guanosine-diphosphatase (NCU03713), Neurospora crassa

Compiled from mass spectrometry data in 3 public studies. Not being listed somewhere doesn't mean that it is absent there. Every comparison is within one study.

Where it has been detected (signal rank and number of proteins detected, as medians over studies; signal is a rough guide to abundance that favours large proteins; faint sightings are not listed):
  mycelium  rank 940 of 3600 (1 study)
  cultured cells  rank 930 of 3200 (2 studies, 760 to 1100)
  conidia  rank 1600 of 3600 (1 study)